ZMO0346 – Ammonium transporter, Zymomonas mobilis

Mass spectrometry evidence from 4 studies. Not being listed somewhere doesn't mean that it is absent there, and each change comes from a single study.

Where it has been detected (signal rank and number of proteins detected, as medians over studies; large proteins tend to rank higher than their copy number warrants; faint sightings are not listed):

cultured cells	rank 1000 of 1600 (3 studies, 900 to 1100)

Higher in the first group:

Zymomonas mobilis ZM4 cells grown in minimal medium with glucose vs Zymomonas mobilis ZM4 cells grown in rich medium with glucose | minimal vs rich medium, anaerobic, growth phase | quantified only in MMG anaerobic growth (n=3)

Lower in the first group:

Zymomonas mobilis ZM4 cultures grown anaerobically | 25% hydrolysate vs minimal medium | 1.6-fold (n=3)
Zymomonas mobilis ZM4 cultures grown anaerobically | 100% hydrolysate vs minimal medium | 1.8-fold (n=3)
Zymomonas mobilis ZM4 cultures grown anaerobically | 0.15 M isobutanol vs untreated minimal medium | 2-fold (n=4)